== Sus scrofa PMAP23 (Antibacterial peptide PMAP-23) ==

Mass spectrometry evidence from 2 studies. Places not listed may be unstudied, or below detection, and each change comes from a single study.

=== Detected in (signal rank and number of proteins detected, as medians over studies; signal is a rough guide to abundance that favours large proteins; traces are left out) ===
• airway leukocytes  rank 380 of 2400 (1 study)
• lung upper lobe  rank 980 of 2900 (1 study)
• lung  rank 990 of 2400 (1 study)
• lung lower lobe  rank 1200 of 3200 (1 study)